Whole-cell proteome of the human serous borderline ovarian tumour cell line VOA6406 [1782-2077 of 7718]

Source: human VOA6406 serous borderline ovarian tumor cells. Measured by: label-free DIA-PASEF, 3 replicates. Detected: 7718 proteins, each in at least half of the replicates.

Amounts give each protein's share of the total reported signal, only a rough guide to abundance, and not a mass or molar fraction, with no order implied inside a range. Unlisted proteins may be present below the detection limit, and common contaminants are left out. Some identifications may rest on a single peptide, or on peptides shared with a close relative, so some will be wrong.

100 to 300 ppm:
{"gene_name": "ACAA1", "protein_name": "3-ketoacyl-CoA thiolase, peroxisomal"}
{"gene_name": "ADSL", "protein_name": "Adenylosuccinate lyase"}
{"gene_name": "AIMP2", "protein_name": "Aminoacyl tRNA synthase complex-interacting multifunctional protein 2"}
{"gene_name": "AP3M1", "protein_name": "AP-3 complex subunit mu-1"}
{"gene_name": "ARFGAP1", "protein_name": "ADP-ribosylation factor GTPase-activating protein 1"}
{"gene_name": "ARL6IP4", "protein_name": "ADP-ribosylation factor-like protein 6-interacting protein 4"}
{"gene_name": "CHP1", "protein_name": "Calcineurin B homologous protein 1"}
{"gene_name": "COX6A1", "protein_name": "Cytochrome c oxidase subunit 6A1, mitochondrial"}
{"gene_name": "CROCC2", "protein_name": "Ciliary rootlet coiled-coil protein 2"}
{"gene_name": "CSNK2A2", "protein_name": "Casein kinase II subunit alpha'"}
{"gene_name": "DARS2", "protein_name": "Aspartate--tRNA ligase, mitochondrial"}
{"gene_name": "DCBLD2", "protein_name": "Discoidin, CUB and LCCL domain-containing protein 2"}
{"gene_name": "DDX41", "protein_name": "Probable ATP-dependent RNA helicase DDX41"}
{"gene_name": "GGH", "protein_name": "Gamma-glutamyl hydrolase"}
{"gene_name": "GIPC1", "protein_name": "PDZ domain-containing protein GIPC1"}
{"gene_name": "H1-0", "protein_name": "Histone H1.0"}
{"gene_name": "HKDC1", "protein_name": "Hexokinase HKDC1"}
{"gene_name": "HSPA14", "protein_name": "Heat shock 70 kDa protein 14"}
{"gene_name": "ISG15", "protein_name": "Ubiquitin-like protein ISG15"}
{"gene_name": "KIFBP", "protein_name": "KIF-binding protein"}
{"gene_name": "LAMB3", "protein_name": "Laminin subunit beta-3"}
{"gene_name": "LIG3", "protein_name": "DNA ligase 3"}
{"gene_name": "LRRFIP1", "protein_name": "Leucine-rich repeat flightless-interacting protein 1"}
{"gene_name": "MAX", "protein_name": "Protein max"}
{"gene_name": "MKKS", "protein_name": "Alternative protein MKKS"}
{"gene_name": "MRPL20", "protein_name": "Large ribosomal subunit protein bL20m"}
{"gene_name": "MRPS22", "protein_name": "Small ribosomal subunit protein mS22"}
{"gene_name": "MSH6", "protein_name": "DNA mismatch repair protein Msh6"}
{"gene_name": "MYEF2", "protein_name": "Myelin expression factor 2"}
{"gene_name": "NADSYN1", "protein_name": "Glutamine-dependent NAD(+) synthetase"}
{"gene_name": "NDUFS5", "protein_name": "NADH dehydrogenase [ubiquinone] iron-sulfur protein 5"}
{"gene_name": "NOC2L", "protein_name": "Nucleolar complex protein 2 homolog"}
{"gene_name": "NOMO1", "protein_name": "BOS complex subunit NOMO1"}
{"gene_name": "NUP107", "protein_name": "Nuclear pore complex protein Nup107"}
{"gene_name": "NUP133", "protein_name": "Nuclear pore complex protein Nup133"}
{"gene_name": "NUP54", "protein_name": "Nucleoporin p54"}
{"gene_name": "NUP62", "protein_name": "Nuclear pore glycoprotein p62"}
{"gene_name": "NUP88", "protein_name": "Nuclear pore complex protein Nup88"}
{"gene_name": "NUP98", "protein_name": "Nuclear pore complex protein Nup98-Nup96"}
{"gene_name": "PALS2", "protein_name": "Protein PALS2"}
{"gene_name": "PAPOLA", "protein_name": "Poly(A) polymerase alpha"}
{"gene_name": "PHLDB2", "protein_name": "Pleckstrin homology-like domain family B member 2"}
{"gene_name": "POLR2A", "protein_name": "DNA-directed RNA polymerase II subunit RPB1"}
{"gene_name": "POR", "protein_name": "NADPH--cytochrome P450 reductase"}
{"gene_name": "PPP1R7", "protein_name": "Protein phosphatase 1 regulatory subunit 7"}
{"gene_name": "PRDM10", "protein_name": "PR domain zinc finger protein 10"}
{"gene_name": "PSMD14", "protein_name": "26S proteasome non-ATPase regulatory subunit 14"}
{"gene_name": "PTPN12", "protein_name": "Tyrosine-protein phosphatase non-receptor type 12"}
{"gene_name": "PYCR2", "protein_name": "Pyrroline-5-carboxylate reductase 2"}
{"gene_name": "QTRT1", "protein_name": "Queuine tRNA-ribosyltransferase catalytic subunit 1"}
{"gene_name": "RAI14", "protein_name": "Ankycorbin"}
{"gene_name": "RBKS", "protein_name": "Ribokinase"}
{"gene_name": "RBM17", "protein_name": "Splicing factor 45"}
{"gene_name": "RBM4B", "protein_name": "RNA-binding protein 4B"}
{"gene_name": "RIN1", "protein_name": "Ras and Rab interactor 1"}
{"gene_name": "RPL32", "protein_name": "Large ribosomal subunit protein eL32"}
{"gene_name": "RPS27L", "protein_name": "Ribosomal protein eS27-like"}
{"gene_name": "RRP15", "protein_name": "RRP15-like protein"}
{"gene_name": "RRP8", "protein_name": "Ribosomal RNA-processing protein 8"}
{"gene_name": "SCP2", "protein_name": "Sterol carrier protein 2"}
{"gene_name": "SEPTIN10", "protein_name": "Septin-10"}
{"gene_name": "SMC2", "protein_name": "Structural maintenance of chromosomes protein 2"}
{"gene_name": "SMNDC1", "protein_name": "Survival of motor neuron-related-splicing factor 30"}
{"gene_name": "SPCS2", "protein_name": "Signal peptidase complex subunit 2"}
{"gene_name": "SSR3", "protein_name": "Translocon-associated protein subunit gamma"}
{"gene_name": "TIMM17B", "protein_name": "Mitochondrial import inner membrane translocase subunit Tim17-B"}
{"gene_name": "TMEM126A", "protein_name": "Transmembrane protein 126A"}
{"gene_name": "TMEM245", "protein_name": "Transmembrane protein 245"}
{"gene_name": "TMX3", "protein_name": "Protein disulfide-isomerase TMX3"}
{"gene_name": "TP53RK", "protein_name": "EKC/KEOPS complex subunit TP53RK"}
{"gene_name": "TP73", "protein_name": "Tumor protein p73"}
{"gene_name": "UBA5", "protein_name": "Ubiquitin-like modifier-activating enzyme 5"}
{"gene_name": "VMP1", "protein_name": "Vacuole membrane protein 1"}

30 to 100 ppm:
{"gene": "ABCF1", "name": "ATP-binding cassette sub-family F member 1"}
{"gene": "ACADM", "name": "Medium-chain specific acyl-CoA dehydrogenase, mitochondrial"}
{"gene": "ADD3", "name": "Gamma-adducin"}
{"gene": "AGFG1", "name": "Arf-GAP domain and FG repeat-containing protein 1"}
{"gene": "AGR2", "name": "Anterior gradient protein 2 homolog"}
{"gene": "ALG2", "name": "Alpha-1,3/1,6-mannosyltransferase ALG2"}
{"gene": "AMDHD2", "name": "N-acetylglucosamine-6-phosphate deacetylase"}
{"gene": "ANLN", "name": "Anillin"}
{"gene": "AP1M1", "name": "AP-1 complex subunit mu-1"}
{"gene": "APIP", "name": "Methylthioribulose-1-phosphate dehydratase"}
{"gene": "APPL1", "name": "DCC-interacting protein 13-alpha"}
{"gene": "ARL2", "name": "ADP-ribosylation factor-like protein 2"}
{"gene": "ARPC1A", "name": "Actin-related protein 2/3 complex subunit 1A"}
{"gene": "ATAD1", "name": "Outer mitochondrial transmembrane helix translocase"}
{"gene": "ATP6AP1", "name": "V-type proton ATPase subunit S1"}
{"gene": "ATP6V1C1", "name": "V-type proton ATPase subunit C 1"}
{"gene": "BCKDHA", "name": "2-oxoisovalerate dehydrogenase subunit alpha, mitochondrial"}
{"gene": "BOP1", "name": "Ribosome biogenesis protein BOP1"}
{"gene": "BPNT2", "name": "Golgi-resident adenosine 3',5'-bisphosphate 3'-phosphatase"}
{"gene": "BYSL", "name": "Bystin"}
{"gene": "CAB39", "name": "Calcium-binding protein 39"}
{"gene": "CADM1", "name": "Cell adhesion molecule 1"}
{"gene": "CC2D1A", "name": "Coiled-coil and C2 domain-containing protein 1A"}
{"gene": "CCAR1", "name": "Cell division cycle and apoptosis regulator protein 1"}
{"gene": "CCDC47", "name": "PAT complex subunit CCDC47"}
{"gene": "CDC42BPB", "name": "Serine/threonine-protein kinase MRCK beta"}
{"gene": "CFAP20", "name": "Cilia- and flagella-associated protein 20"}
{"gene": "CHMP3", "name": "Charged multivesicular body protein 3"}
{"gene": "CHMP4A", "name": "Charged multivesicular body protein 4a"}
{"gene": "CIRBP", "name": "Cold-inducible RNA-binding protein"}
{"gene": "CKMT1A", "name": "Creatine kinase U-type, mitochondrial"}
{"gene": "CLIP1", "name": "CAP-Gly domain-containing linker protein 1"}
{"gene": "CNN3", "name": "Calponin-3"}
{"gene": "COASY", "name": "Bifunctional coenzyme A synthase"}
{"gene": "COX7C", "name": "Cytochrome c oxidase subunit 7C, mitochondrial"}
{"gene": "CPSF2", "name": "Cleavage and polyadenylation specificity factor subunit 2"}
{"gene": "CSTF1", "name": "Cleavage stimulation factor subunit 1"}
{"gene": "CTCF", "name": "Transcriptional repressor CTCF"}
{"gene": "DCPS", "name": "m7GpppX diphosphatase"}
{"gene": "DDAH2", "name": "Putative hydrolase DDAH2"}
{"gene": "DDB2", "name": "DNA damage-binding protein 2"}
{"gene": "DDX23", "name": "Probable ATP-dependent RNA helicase DDX23"}
{"gene": "DDX49", "name": "Probable ATP-dependent RNA helicase DDX49"}
{"gene": "DDX51", "name": "ATP-dependent RNA helicase DDX51"}
{"gene": "DGLUCY", "name": "D-glutamate cyclase, mitochondrial"}
{"gene": "DHCR7", "name": "7-dehydrocholesterol reductase"}
{"gene": "DIDO1", "name": "Death-inducer obliterator 1"}
{"gene": "DIS3", "name": "Exosome complex exonuclease RRP44"}
{"gene": "DNAAF5", "name": "Dynein axonemal assembly factor 5"}
{"gene": "DNAJB6", "name": "DnaJ homolog subfamily B member 6"}
{"gene": "DNAJC17", "name": "DnaJ homolog subfamily C member 17"}
{"gene": "DNAJC2", "name": "DnaJ homolog subfamily C member 2"}
{"gene": "DOCK9", "name": "Dedicator of cytokinesis protein 9"}
{"gene": "DPP7", "name": "Dipeptidyl peptidase 2"}
{"gene": "DRG2", "name": "Developmentally-regulated GTP-binding protein 2"}
{"gene": "EDC4", "name": "Enhancer of mRNA-decapping protein 4"}
{"gene": "ELP1", "name": "Elongator complex protein 1"}
{"gene": "EML4", "name": "Echinoderm microtubule-associated protein-like 4"}
{"gene": "EPB41L1", "name": "Band 4.1-like protein 1"}
{"gene": "ERLIN2", "name": "Erlin-2"}
{"gene": "EWSR1", "name": "RNA-binding protein EWS"}
{"gene": "EXOC4", "name": "Exocyst complex component 4"}
{"gene": "EXOSC10", "name": "Exosome complex component 10"}
{"gene": "FKBP1A", "name": "Peptidyl-prolyl cis-trans isomerase FKBP1A"}
{"gene": "FLAD1", "name": "FAD synthase"}
{"gene": "FUS", "name": "RNA-binding protein FUS"}
{"gene": "GADD45GIP1", "name": "Large ribosomal subunit protein mL64"}
{"gene": "GATAD2A", "name": "Transcriptional repressor p66-alpha"}
{"gene": "GEMIN5", "name": "Gem-associated protein 5"}
{"gene": "GIGYF2", "name": "GRB10-interacting GYF protein 2"}
{"gene": "GLB1", "name": "Beta-galactosidase"}
{"gene": "GNAI3", "name": "Guanine nucleotide-binding protein G(i) subunit alpha-3"}
{"gene": "GPALPP1", "name": "GPALPP motifs-containing protein 1"}
{"gene": "GRSF1", "name": "G-rich sequence factor 1"}
{"gene": "GSK3B", "name": "Glycogen synthase kinase-3 beta"}
{"gene": "HACD2", "name": "Very-long-chain (3R)-3-hydroxyacyl-CoA dehydratase 2"}
{"gene": "HADH", "name": "Hydroxyacyl-coenzyme A dehydrogenase, mitochondrial"}
{"gene": "HEBP2", "name": "Heme-binding protein 2"}
{"gene": "HINT2", "name": "Adenosine 5'-monophosphoramidase HINT2"}
{"gene": "HLA-G", "name": "HLA class I histocompatibility antigen, alpha chain G"}
{"gene": "HP1BP3", "name": "Heterochromatin protein 1-binding protein 3"}
{"gene": "HSD17B12", "name": "Very-long-chain 3-oxoacyl-CoA reductase"}
{"gene": "HSPA4L", "name": "Heat shock 70 kDa protein 4L"}
{"gene": "IARS2", "name": "Isoleucine--tRNA ligase, mitochondrial"}
{"gene": "IL1A", "name": "Interleukin-1 alpha"}
{"gene": "ILKAP", "name": "Integrin-linked kinase-associated serine/threonine phosphatase 2C"}
{"gene": "IRF2BPL", "name": "Probable E3 ubiquitin-protein ligase IRF2BPL"}
{"gene": "IRF3", "name": "Interferon regulatory factor 3"}
{"gene": "IST1", "name": "IST1 homolog"}
{"gene": "ITGB2", "name": "Integrin beta-2"}
{"gene": "LAMTOR1", "name": "Ragulator complex protein LAMTOR1"}
{"gene": "LAMTOR3", "name": "Ragulator complex protein LAMTOR3"}
{"gene": "LANCL1", "name": "Glutathione S-transferase LANCL1"}
{"gene": "LCLAT1", "name": "Lysocardiolipin acyltransferase 1"}
{"gene": "LEMD3", "name": "Inner nuclear membrane protein Man1"}
{"gene": "LRPAP1", "name": "Alpha-2-macroglobulin receptor-associated protein"}
{"gene": "LRWD1", "name": "Leucine-rich repeat and WD repeat-containing protein 1"}
{"gene": "LSM8", "name": "U6 snRNA-associated Sm-like protein LSm8"}
{"gene": "MACROH2A2", "name": "Core histone macro-H2A.2"}
{"gene": "MAD2L1", "name": "Mitotic spindle assembly checkpoint protein MAD2A"}
{"gene": "MARCKS", "name": "Myristoylated alanine-rich C-kinase substrate"}
{"gene": "MCCC2", "name": "Methylcrotonoyl-CoA carboxylase beta chain, mitochondrial"}
{"gene": "METTL26", "name": "Methyltransferase-like 26"}
{"gene": "MICAL2", "name": "[F-actin]-monooxygenase MICAL2"}
{"gene": "MMP7", "name": "Matrilysin"}
{"gene": "MMS19", "name": "MMS19 nucleotide excision repair protein homolog"}
{"gene": "MRPL15", "name": "Large ribosomal subunit protein uL15m"}
{"gene": "MRPL37", "name": "Large ribosomal subunit protein mL37"}
{"gene": "MRPL38", "name": "Large ribosomal subunit protein mL38"}
{"gene": "MRPL47", "name": "Large ribosomal subunit protein uL29m"}
{"gene": "MTX1", "name": "Metaxin-1"}
{"gene": "MYADM", "name": "Myeloid-associated differentiation marker"}
{"gene": "MYH14", "name": "Myosin-14"}
{"gene": "MYH16", "name": "Putative uncharacterized protein MYH16"}
{"gene": "MYLK", "name": "Myosin light chain kinase, smooth muscle"}
{"gene": "NAA25", "name": "N-alpha-acetyltransferase 25, NatB auxiliary subunit"}
{"gene": "NAXE", "name": "NAD(P)H-hydrate epimerase"}
{"gene": "NCAPD2", "name": "Condensin complex subunit 1"}
{"gene": "NDUFA7", "name": "NADH dehydrogenase [ubiquinone] 1 alpha subcomplex subunit 7"}
{"gene": "NDUFAF2", "name": "NADH dehydrogenase [ubiquinone] 1 alpha subcomplex assembly factor 2"}
{"gene": "NECAP2", "name": "Adaptin ear-binding coat-associated protein 2"}
{"gene": "NELFCD", "name": "Negative elongation factor C/D"}
{"gene": "NOC4L", "name": "Nucleolar complex protein 4 homolog"}
{"gene": "NOP14", "name": "Nucleolar protein 14"}
{"gene": "NPTN", "name": "Neuroplastin"}
{"gene": "NSD1", "name": "Histone-lysine N-methyltransferase, H3 lysine-36 specific"}
{"gene": "OLFML2A", "name": "Olfactomedin-like protein 2A"}
{"gene": "OSBP", "name": "Oxysterol-binding protein 1"}
{"gene": "OSBPL8", "name": "Oxysterol-binding protein-related protein 8"}
{"gene": "PARP4", "name": "Protein mono-ADP-ribosyltransferase PARP4"}
{"gene": "PCCA", "name": "Propionyl-CoA carboxylase alpha chain, mitochondrial"}
{"gene": "PELP1", "name": "Proline-, glutamic acid- and leucine-rich protein 1"}
{"gene": "PFDN4", "name": "Prefoldin subunit 4"}
{"gene": "PGM1", "name": "Phosphoglucomutase-1"}
{"gene": "PHIP", "name": "PH-interacting protein"}
{"gene": "PLAA", "name": "Phospholipase A-2-activating protein"}
{"gene": "PLCB3", "name": "1-phosphatidylinositol 4,5-bisphosphate phosphodiesterase beta-3"}
{"gene": "PLXNB2", "name": "Plexin-B2"}
{"gene": "POLD2", "name": "DNA polymerase delta subunit 2"}
{"gene": "POLDIP2", "name": "Polymerase delta-interacting protein 2"}
{"gene": "PPHLN1", "name": "Periphilin-1"}
{"gene": "PPID", "name": "Peptidyl-prolyl cis-trans isomerase D"}
{"gene": "PPP1R13L", "name": "RelA-associated inhibitor"}
{"gene": "PPP1R14B", "name": "Protein phosphatase 1 regulatory subunit 14B"}
{"gene": "PPP1R2", "name": "Protein phosphatase inhibitor 2"}
{"gene": "PPP4R3A", "name": "Serine/threonine-protein phosphatase 4 regulatory subunit 3A"}
{"gene": "PPP5C", "name": "Serine/threonine-protein phosphatase 5"}
{"gene": "PROCR", "name": "Endothelial protein C receptor"}
{"gene": "PRR11", "name": "Proline-rich protein 11"}
{"gene": "PSMD8", "name": "26S proteasome non-ATPase regulatory subunit 8"}
{"gene": "PSME3IP1", "name": "PSME3-interacting protein"}
{"gene": "PTGFRN", "name": "Prostaglandin F2 receptor negative regulator"}
{"gene": "PTGR1", "name": "Prostaglandin reductase 1"}
{"gene": "PTRHD1", "name": "Putative peptidyl-tRNA hydrolase PTRHD1"}
{"gene": "QDPR", "name": "Dihydropteridine reductase"}
{"gene": "RAB13", "name": "Ras-related protein Rab-13"}
{"gene": "RAB21", "name": "Ras-related protein Rab-21"}
{"gene": "RAB8A", "name": "Ras-related protein Rab-8A"}
{"gene": "RBFOX2", "name": "RNA binding protein fox-1 homolog 2"}
{"gene": "RBM15", "name": "RNA-binding protein 15"}
{"gene": "RBM26", "name": "RNA-binding protein 26"}
{"gene": "RFC3", "name": "Replication factor C subunit 3"}
{"gene": "RFC4", "name": "Replication factor C subunit 4"}
{"gene": "RGPD4", "name": "RanBP2-like and GRIP domain-containing protein 4"}
{"gene": "RIOX2", "name": "Ribosomal oxygenase 2"}
{"gene": "ROCK2", "name": "Rho-associated protein kinase 2"}
{"gene": "RPA2", "name": "Replication protein A 32 kDa subunit"}
{"gene": "RPL22L1", "name": "Ribosomal protein eL22-like"}
{"gene": "RTF1", "name": "RNA polymerase-associated protein RTF1 homolog"}
{"gene": "S100A16", "name": "Protein S100-A16"}
{"gene": "SACM1L", "name": "Phosphatidylinositol-3-phosphatase SAC1"}
{"gene": "SART1", "name": "U4/U6.U5 tri-snRNP-associated protein 1"}
{"gene": "SCFD1", "name": "Sec1 family domain-containing protein 1"}
{"gene": "SDAD1", "name": "Protein SDA1 homolog"}
{"gene": "SEC13", "name": "Protein SEC13 homolog"}
{"gene": "SF3B4", "name": "Splicing factor 3B subunit 4"}
{"gene": "SF3B6", "name": "Splicing factor 3B subunit 6"}
{"gene": "SH2D3A", "name": "SH2 domain-containing protein 3A"}
{"gene": "SH3GL1", "name": "Endophilin-A2"}
{"gene": "SLC25A12", "name": "Electrogenic aspartate/glutamate antiporter SLC25A12, mitochondrial"}
{"gene": "SLC25A22", "name": "Mitochondrial glutamate carrier 1"}
{"gene": "SLC35A4", "name": "SLC35A4 upstream open reading frame protein"}
{"gene": "SLC7A5", "name": "Large neutral amino acids transporter small subunit 1"}
{"gene": "SMS", "name": "Spermine synthase"}
{"gene": "SNRPB2", "name": "U2 small nuclear ribonucleoprotein B''"}
{"gene": "SPCS3", "name": "Signal peptidase complex subunit 3"}
{"gene": "SPDL1", "name": "Protein Spindly"}
{"gene": "SPRYD4", "name": "SPRY domain-containing protein 4"}
{"gene": "STEAP3", "name": "Metalloreductase STEAP3"}
{"gene": "STIM1", "name": "Stromal interaction molecule 1"}
{"gene": "TARS2", "name": "Threonine--tRNA ligase, mitochondrial"}
{"gene": "TERF2IP", "name": "Telomeric repeat-binding factor 2-interacting protein 1"}
{"gene": "TEX10", "name": "Testis-expressed protein 10"}
{"gene": "THBS1", "name": "Thrombospondin-1"}
{"gene": "TMCC3", "name": "Transmembrane and coiled-coil domain protein 3"}
{"gene": "TNFSF4", "name": "Tumor necrosis factor ligand superfamily member 4"}
{"gene": "TOR1AIP2", "name": "Torsin-1A-interacting protein 2"}
{"gene": "TOR4A", "name": "Torsin-4A"}
{"gene": "TP53BP1", "name": "TP53-binding protein 1"}
{"gene": "TPD52L1", "name": "Tumor protein D53"}
{"gene": "TRMT1", "name": "tRNA (guanine(26)-N(2))-dimethyltransferase"}
{"gene": "TRPV2", "name": "Transient receptor potential cation channel subfamily V member 2"}
{"gene": "TSNAX", "name": "Translin-associated protein X"}
{"gene": "TXLNA", "name": "Alpha-taxilin"}
{"gene": "TYMS", "name": "Thymidylate synthase"}
{"gene": "UAP1", "name": "UDP-N-acetylhexosamine pyrophosphorylase"}
{"gene": "UBE2C", "name": "Ubiquitin-conjugating enzyme E2 C"}
{"gene": "UBE2T", "name": "Ubiquitin-conjugating enzyme E2 T"}
{"gene": "UBE3A", "name": "Ubiquitin-protein ligase E3A"}
{"gene": "UBL4A", "name": "Ubiquitin-like protein 4A"}
{"gene": "UNC13D", "name": "Protein unc-13 homolog D"}
{"gene": "UQCR10", "name": "Cytochrome b-c1 complex subunit 9"}
{"gene": "UTP14A", "name": "U3 small nucleolar RNA-associated protein 14 homolog A"}
{"gene": "UTP15", "name": "U3 small nucleolar RNA-associated protein 15 homolog"}
{"gene": "VWA8", "name": "von Willebrand factor A domain-containing protein 8"}
{"gene": "WASHC5", "name": "WASH complex subunit 5"}
{"gene": "WDR33", "name": "pre-mRNA 3' end processing protein WDR33"}
{"gene": "WDR77", "name": "Methylosome protein WDR77"}
{"gene": "WNK1", "name": "Serine/threonine-protein kinase WNK1"}
{"gene": "YAP1", "name": "Transcriptional coactivator YAP1"}
{"gene": "YBX1", "name": "Y-box-binding protein 1"}
{"gene": "YIPF6", "name": "Protein YIPF6"}
{"gene": "ZC3H7A", "name": "Zinc finger CCCH domain-containing protein 7A"}